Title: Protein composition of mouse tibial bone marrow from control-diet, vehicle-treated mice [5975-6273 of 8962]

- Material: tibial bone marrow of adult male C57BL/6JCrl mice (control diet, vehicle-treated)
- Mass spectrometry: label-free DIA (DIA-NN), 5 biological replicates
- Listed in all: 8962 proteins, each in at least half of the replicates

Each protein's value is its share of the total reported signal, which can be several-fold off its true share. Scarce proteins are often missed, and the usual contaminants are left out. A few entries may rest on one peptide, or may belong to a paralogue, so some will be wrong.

Gabarapl1: 2.5 ppm; Rbm43: 2.5 ppm; Pxylp1: 2.5 ppm; Rnf216: 2.5 ppm; Pilrb: 2.5 ppm; Cln6: 2.5 ppm; Taf8: 2.5 ppm; Otub2: 2.5 ppm; Selenos: 2.5 ppm; Ankzf1: 2.5 ppm; Atp13a3: 2.5 ppm; H2-T23: 2.5 ppm; Tgs1: 2.5 ppm; Il6st: 2.5 ppm; Trnau1ap: 2.5 ppm; Znf771: 2.5 ppm.
Mis18bp1: 2.5 ppm; Ngdn: 2.5 ppm; Ccnl1: 2.5 ppm; Map3k4: 2.5 ppm; Zc3hc1: 2.5 ppm; Slc9a6: 2.5 ppm; Or5k16: 2.5 ppm; Tmem126a: 2.5 ppm; Sh3bgr: 2.5 ppm; Iap: 2.5 ppm; Bloc1s3: 2.5 ppm; Fan1: 2.5 ppm; Clpb: 2.5 ppm; Lin9: 2.5 ppm; Neil3: 2.5 ppm; E2f2: 2.5 ppm.
Unk: 2.5 ppm; Pter: 2.5 ppm; Snx29: 2.5 ppm; Card11: 2.5 ppm; Wipi1: 2.5 ppm; F8a1: 2.5 ppm; Utp23: 2.5 ppm; Senp6: 2.5 ppm; Cd200: 2.5 ppm; Osbpl7: 2.5 ppm; Ccdc50: 2.5 ppm; Zbp1: 2.4 ppm; Gstm4: 2.4 ppm; Abcg4: 2.4 ppm; Hemk2: 2.4 ppm; Slbp: 2.4 ppm.
Prr11: 2.4 ppm; Rell1: 2.4 ppm; Snapc1: 2.4 ppm; Clec10a: 2.4 ppm; Ppp1r14b: 2.4 ppm; Col5a3: 2.4 ppm; Rab4a: 2.4 ppm; Usp3: 2.4 ppm; Spryd7: 2.4 ppm; Dph1: 2.4 ppm; 6030458C11Rik: 2.4 ppm; D3Ertd751e: 2.4 ppm; Dnajc1: 2.4 ppm; N4bp1: 2.4 ppm; Rab19: 2.4 ppm; Bcl11a: 2.4 ppm.
Mindy3: 2.4 ppm; Snx20: 2.4 ppm; Pet117: 2.4 ppm; Accs: 2.4 ppm; Slc11a2: 2.4 ppm; Klhl22: 2.4 ppm; Acd: 2.4 ppm; Dennd6a: 2.4 ppm; Mmrn2: 2.4 ppm; Erc1: 2.4 ppm; Rnf169: 2.4 ppm; Slc30a5: 2.4 ppm; Igkv9-124: 2.4 ppm; Tmem40: 2.4 ppm; Maged2: 2.4 ppm; Qpctl: 2.4 ppm.
Q8C3W1 (Uncharacterized protein C1orf198 homolog): 2.4 ppm; Nin: 2.4 ppm; Exoc3l2: 2.4 ppm; Mgp: 2.4 ppm; Cuedc2: 2.4 ppm; Ankrd2: 2.4 ppm; Fam210a: 2.4 ppm; Tmem192: 2.4 ppm; Irf5: 2.4 ppm; Serpinb2: 2.4 ppm; Ttc9c: 2.4 ppm; Ifit3: 2.4 ppm; Lrr1: 2.4 ppm; Sorcs2: 2.4 ppm; Tut1: 2.4 ppm; Gpam: 2.4 ppm.
Mvb12a: 2.4 ppm; Znrf2: 2.4 ppm; Chit1: 2.4 ppm; Antkmt: 2.4 ppm; Dhrs7c: 2.4 ppm; H2-Q4: 2.4 ppm; Arl15: 2.4 ppm; Tubgcp4: 2.4 ppm; Nsun5: 2.4 ppm; Ptk2: 2.4 ppm; Mkrn2: 2.4 ppm; Phrf1: 2.4 ppm; Mus81: 2.4 ppm; Tbc1d4: 2.4 ppm; Slc38a1: 2.4 ppm; Naa16: 2.4 ppm.
Polr1g: 2.4 ppm; Mtf1: 2.4 ppm; Ammecr1: 2.4 ppm; Inafm2: 2.4 ppm; Fbln5: 2.4 ppm; Cbll1: 2.4 ppm; Mon1b: 2.4 ppm; Ttc39b: 2.3 ppm; Gcfc2: 2.3 ppm; Haus4: 2.3 ppm; Ap3s2: 2.3 ppm; Serpina10: 2.3 ppm; Sh2b1: 2.3 ppm; Ncbp2as2: 2.3 ppm; C1qa: 2.3 ppm; Pole4: 2.3 ppm.
Il3ra: 2.3 ppm; Tm9sf1: 2.3 ppm; Hacd2: 2.3 ppm; Cask: 2.3 ppm; Mef2d: 2.3 ppm; Rufy3: 2.3 ppm; Ipcef1: 2.3 ppm; Spout1: 2.3 ppm; Tubgcp6: 2.3 ppm; Fam111a: 2.3 ppm; Mlycd: 2.3 ppm; Ercc1: 2.3 ppm; Kct2: 2.3 ppm; Crp: 2.3 ppm; Coq5: 2.3 ppm; St3gal1: 2.3 ppm.
Tnip1: 2.3 ppm; Coil: 2.3 ppm; Cenpo: 2.3 ppm; Trpc6: 2.3 ppm; Tk2: 2.3 ppm; Ikbke: 2.3 ppm; Lias: 2.3 ppm; Slamf1: 2.3 ppm; Tbc1d10a: 2.3 ppm; Gpt: 2.3 ppm; Agap2: 2.3 ppm; Gtf2h2: 2.3 ppm; Rsrp1: 2.3 ppm; Thg1l: 2.3 ppm; Clcn7: 2.3 ppm; Fam193b: 2.3 ppm.
Dcaf13: 2.3 ppm; Gamt: 2.3 ppm; Pnkd: 2.3 ppm; Igkv3-5: 2.3 ppm; Slc2a1: 2.3 ppm; Tlk2: 2.3 ppm; Ndufaf3: 2.3 ppm; Rictor: 2.3 ppm; Hmgcs2: 2.3 ppm; Aagab: 2.3 ppm; Gprin3: 2.3 ppm; Uprt: 2.3 ppm; Cpeb4: 2.3 ppm; Mocs2: 2.3 ppm; Llgl1: 2.3 ppm; Tdrd7: 2.3 ppm.
Tvp23b: 2.3 ppm; Mvb12b: 2.3 ppm; Exoc3l4: 2.3 ppm; A630001G21Rik: 2.3 ppm; Tmem254: 2.3 ppm; Cenps: 2.3 ppm; Pnpla7: 2.3 ppm; Pofut2: 2.3 ppm; Fbxl8: 2.3 ppm; Tmem256: 2.3 ppm; Ociad2: 2.3 ppm; Nol8: 2.3 ppm; Tmem165: 2.2 ppm; Atp7b: 2.2 ppm; Ttpal: 2.2 ppm; Rb1cc1: 2.2 ppm.
Gimap8: 2.2 ppm; Herpud2: 2.2 ppm; Prkab2: 2.2 ppm; Nuf2: 2.2 ppm; Fbp2: 2.2 ppm; Rprd1a: 2.2 ppm; Snx8: 2.2 ppm; Selenon: 2.2 ppm; Ogfod1: 2.2 ppm; Tesk2: 2.2 ppm; Igkv14-126: 2.2 ppm; Paip2: 2.2 ppm; Rad9a: 2.2 ppm; Satb1: 2.2 ppm; Sema4d: 2.2 ppm; Mettl27: 2.2 ppm.
Cep57: 2.2 ppm; Rex1bd: 2.2 ppm; Tpk1: 2.2 ppm; Slc25a15: 2.2 ppm; Tiam1: 2.2 ppm; Mphosph8: 2.2 ppm; Crtap: 2.2 ppm; Hdac8: 2.2 ppm; Polr2i: 2.2 ppm; Tnnc1: 2.2 ppm; Irak1: 2.2 ppm; Rsrc2: 2.2 ppm; Prmt7: 2.2 ppm; St3gal6: 2.2 ppm; Sos1: 2.2 ppm; Ss18: 2.2 ppm.
Cbx8: 2.2 ppm; Zdhhc17: 2.2 ppm; Adck5: 2.2 ppm; Cdkal1: 2.2 ppm; Rasgrp4: 2.2 ppm; Rbl2: 2.2 ppm; Gpr89: 2.2 ppm; Stmn2: 2.2 ppm; Cmip: 2.2 ppm; Utp11: 2.2 ppm; Gpn1: 2.2 ppm; Hmbox1: 2.2 ppm; Nek1: 2.2 ppm; Tmsb15l: 2.2 ppm; Fkbpl: 2.2 ppm; Rbm12b2: 2.2 ppm.
Zyg11b: 2.2 ppm; Senp7: 2.2 ppm; Irgm2: 2.2 ppm; F11r: 2.2 ppm; Pisd: 2.2 ppm; Kyat1: 2.2 ppm; Bud23: 2.2 ppm; Med22: 2.2 ppm; Btbd9: 2.2 ppm; Smad4: 2.2 ppm; Ankib1: 2.2 ppm; Spg11: 2.2 ppm; Ak4: 2.2 ppm; Mrpl57: 2.2 ppm; Dock4: 2.2 ppm; Nkiras2: 2.2 ppm.
Plvap: 2.2 ppm; Chac2: 2.2 ppm; Prkg1: 2.2 ppm; Map1b: 2.2 ppm; Insr: 2.2 ppm; Irag1: 2.2 ppm; Abhd4: 2.1 ppm; Klhl25: 2.1 ppm; Mtg1: 2.1 ppm; Bloc1s4: 2.1 ppm; Urb2: 2.1 ppm; Rusf1: 2.1 ppm; Tsc22d3: 2.1 ppm; Mdm1: 2.1 ppm; Kif20a: 2.1 ppm; Leng8: 2.1 ppm.
Prr12: 2.1 ppm; Gtf2h1: 2.1 ppm; Telo2: 2.1 ppm; Myct1: 2.1 ppm; Zer1: 2.1 ppm; Adgre4: 2.1 ppm; Gxylt1: 2.1 ppm; Ccdc174: 2.1 ppm; Mettl14: 2.1 ppm; Slc35c1: 2.1 ppm; Ramac: 2.1 ppm; Brms1: 2.1 ppm; Vma12: 2.1 ppm; Madd: 2.1 ppm; Specc1l: 2.1 ppm; Trmt61a: 2.1 ppm.
Zfp644: 2.1 ppm; Rps6kb1: 2.1 ppm; Bcam: 2.1 ppm; Dst: 2.1 ppm; Fbxw17: 2.1 ppm; Gtf2h3: 2.1 ppm; Terf1: 2.1 ppm; Sec61g: 2.1 ppm; Kansl2: 2.1 ppm; H2-DMb1: 2.1 ppm; Polr1f: 2.1 ppm.